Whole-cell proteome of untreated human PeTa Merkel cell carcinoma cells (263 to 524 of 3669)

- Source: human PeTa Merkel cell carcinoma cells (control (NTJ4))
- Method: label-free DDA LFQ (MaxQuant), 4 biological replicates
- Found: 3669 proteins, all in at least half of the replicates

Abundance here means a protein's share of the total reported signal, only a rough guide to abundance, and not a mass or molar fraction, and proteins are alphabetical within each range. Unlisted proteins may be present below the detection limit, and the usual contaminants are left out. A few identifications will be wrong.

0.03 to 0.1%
- ACOT7 [O00154]
- ACTN1 [P12814]
- ACYP1 [P07311]
- ADK [P55263]
- AHNAK [Q09666]
- AHSA1 [O95433]
- AK2 [P54819]
- AKR1A1 [P14550]
- ALDH18A1 [P54886]
- ALDOC [P09972]
- ANP32B [Q92688]
- ANP32E [Q9BTT0]
- ANXA6 [P08133]
- AP2B1 [P63010]
- ARF5 [P84085]
- ATIC [P31939]
- ATP1B1 [P05026]
- ATP2A2 [P16615]
- ATP5F1C [P36542]
- ATP5PD [O75947]
- ATP5PO [P48047]
- BCAT2 [O15382]
- BSG [P35613]
- C1QBP [Q07021]
- CACYBP [Q9HB71]
- CBR1 [P16152]
- CCAR2 [Q8N163]
- CDC5L [Q99459]
- CKMT1A [P12532]
- COPA [P53621]
- COPB1 [P53618]
- COX6B1 [P14854]
- CRMP1 [Q14194]
- CSNK2A1/CSNK2A3 [P68400]
- CTPS1 [P17812]
- CTSD [P07339]
- CUTA [O60888]
- CYB5R3 [P00387]
- CYC1 [P08574]
- DARS1 [P14868]
- DDOST [P39656]
- DDX3X [O00571]
- DDX5 [P17844]
- DDX6 [P26196]
- DLAT [P10515]
- DLST [P36957]
- DNM1L [O00429]
- DNMT1 [P26358]
- DPYSL2 [Q16555]
- DUT [P33316]
- DYNLL2 [Q96FJ2]
- EEF1B2 [P24534]
- EEF1D [P29692]
- EIF3A [Q14152]
- EIF3B [P55884]
- EIF3C/EIF3CL [Q99613]
- EIF4A3 [P38919]
- ELAVL3 [Q14576]
- EPB41L3 [Q9Y2J2]
- ERH [P84090]
- ERO1A [Q96HE7]
- ESD [P10768]
- ETFB [P38117]
- EWSR1 [Q01844]
- FARSA [Q9Y285]
- FBL [P22087]
- FEN1 [P39748]
- FLNA [P21333]
- FUBP1 [Q96AE4]
- FUS [P35637]
- G3BP1 [Q13283]
- GARS1 [P41250]
- GART [P22102]
- GCN1 [Q92616]
- GDI1 [P31150]
- GLUD1/GLUD2 [P00367]
- GMPS [P49915]
- GNAS [Q5JWF2]
- GNB1 [P62873]
- GPD2 [P43304]
- H1-10 [Q92522]
- H1-5 [P16401]
- H2AZ2/H2AZ1 [Q71UI9]
- HADHA [P40939]
- HDAC2 [Q92769]
- HDGF [P51858]
- HK1 [P19367]
- HNRNPAB [Q99729]
- HNRNPUL1 [Q9BUJ2]
- HSD17B10 [Q99714]
- HSPA4 [P34932]
- HSPH1 [Q92598]
- HUWE1 [Q7Z6Z7]
- IARS1 [P41252]
- IMMT [Q16891]
- IPO5 [O00410]
- IPO7 [O95373]
- KDM1A [O60341]
- KIF5B [P33176]
- KRT18 [P05783]
- KRT19 [P08727]
- LONP1 [P36776]
- LRRC47 [Q8N1G4]
- LRRC59 [Q96AG4]
- LUC7L2 [Q9Y383]
- LUC7L3 [O95232]
- MACROH2A1 [O75367]
- MARS1 [P56192]
- ME2 [P23368]
- MSH2 [P43246]
- MT-CO2 [P00403]
- MYL6 [P60660]
- MYO1B [O43795]
- MYO6 [Q9UM54]
- NACA [E9PAV3]
- NAP1L4 [Q99733]
- NAPA [P54920]
- NARS1 [O43776]
- NCBP1 [Q09161]
- NDUFA13 [Q9P0J0]
- NDUFA9 [Q16795]
- NDUFAB1 [O14561]
- NDUFS3 [O75489]
- NDUFV1 [P49821]
- NME1 [P15531]
- NNT [Q13423]
- NOP56 [O00567]
- NOP58 [Q9Y2X3]
- NSF [P46459]
- NUDC [Q9Y266]
- NUMA1 [Q14980]
- OGDH [Q02218]
- OLA1 [Q9NTK5]
- OXCT1 [P55809]
- PAFAH1B3 [Q15102]
- PCMT1 [P22061]
- PCP4 [P48539]
- PDHA1 [P08559]
- PDIA6 [Q15084]
- PEPD [P12955]
- PFKL [P17858]
- PFKP [Q01813]
- PGD [P52209]
- POLD1 [P28340]
- PPA2 [Q9H2U2]
- PPIB [P23284]
- PPM1G [O15355]
- PPP2R1A [P30153]
- PRDX3 [P30048]
- PRDX4 [Q13162]
- PRDX6 [P30041]
- PREP [P48147]
- PRMT1 [Q99873]
- PRPS2 [P11908]
- PSMA1 [P25786]
- PSMA4 [P25789]
- PSMA5 [P28066]
- PSMA7 [O14818]
- PSMB1 [P20618]
- PSMC3 [P17980]
- PSMC4 [P43686]
- PSMC5 [P62195]
- PSMC6 [P62333]
- PSMD11 [O00231]
- PSMD2 [Q13200]
- PSMD3 [O43242]
- PSMD5 [Q16401]
- PTK7 [Q13308]
- PUF60 [Q9UHX1]
- PYGB [P11216]
- RAB1B/RAB1C [Q9H0U4]
- RAB2A [P61019]
- RAB7A [P51149]
- RAD23B [P54727]
- RALY [Q9UKM9]
- RANBP2 [P49792]
- RANGAP1 [P46060]
- RARS1 [P54136]
- RBBP4 [Q09028]
- RBM39 [Q14498]
- RCN1 [Q15293]
- RNH1 [P13489]
- RO60 [P10155]
- RPL10A [P62906]
- RPL12 [P30050]
- RPL22 [P35268]
- RPL5 [P46777]
- RPL7 [P18124]
- RPL9 [P32969]
- RPLP0/RPLP0P6 [P05388]
- RPN2 [P04844]
- RPRD1B [Q9NQG5]
- RPS13 [P62277]
- RPS19 [P39019]
- RPS4X [P62701]
- RPS5 [P46782]
- RPS7 [P62081]
- RPS8 [P62241]
- RPS9 [P46781]
- RRM1 [P23921]
- RTCB [Q9Y3I0]
- RTRAF [Q9Y224]
- RUVBL1 [Q9Y265]
- RUVBL2 [Q9Y230]
- SAFB [Q15424]
- SARS2 [Q9NP81]
- SERBP1 [Q8NC51]
- SF3A3 [Q12874]
- SF3B2 [Q13435]
- SFN [P31947]
- SHMT2 [P34897]
- SLC25A3 [Q00325]
- SLC3A2 [P08195]
- SMARCA5 [O60264]
- SMARCC1 [Q92922]
- SMC3 [Q9UQE7]
- SMCHD1 [A6NHR9]
- SND1 [Q7KZF4]
- SNRNP70 [P08621]
- SNRPB/SNRPN [P14678]
- SNRPD1 [P62314]
- SNRPD2 [P62316]
- SNRPD3 [P62318]
- SPTBN2 [O15020]
- SRP14 [P37108]
- SRP9 [P49458]
- SRSF1 [Q07955]
- SSB [P05455]
- SSRP1 [Q08945]
- ST13/ST13P4/ST13P5 [P50502]
- STOML2 [Q9UJZ1]
- STXBP1 [P61764]
- SUPT16H [Q9Y5B9]
- TARDBP [Q13148]
- TARS1 [P26639]
- TBCA [O75347]
- TCEA1 [P23193]
- TCERG1 [O14776]
- TECR [Q9NZ01]
- TLN1 [Q9Y490]
- TMED10 [P49755]
- TMPO [P42166]
- TOMM70 [O94826]
- TPD52 [P55327]
- TPM4 [P67936]
- TRAP1 [Q12931]
- TTLL12 [Q14166]
- TUBA4A [P68366]
- TXNDC5 [Q8NBS9]
- U2AF1/U2AF1L4 [Q01081]
- U2AF2 [P26368]
- UBE2N [P61088]
- UGGT1 [Q9NYU2]
- UPF1 [Q92900]
- USP5 [P45974]
- USP7 [Q93009]
- VDAC1 [P21796]
- VPS35 [Q96QK1]
- XRN2 [Q9H0D6]
- YARS1 [P54577]
- YWHAB [P31946]
- YWHAH [Q04917]